**NCU04648 (Glutamine-dependent NAD(+) synthetase) in Neurospora crassa**

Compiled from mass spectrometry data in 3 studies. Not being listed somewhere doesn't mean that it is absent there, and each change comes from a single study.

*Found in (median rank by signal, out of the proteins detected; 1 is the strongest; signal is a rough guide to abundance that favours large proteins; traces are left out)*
mycelium	#1100 of 3600 (1 study)
cultured cells	#1200 of 3200 (2 studies, 870 to 1600)
conidia	#1700 of 3600 (1 study)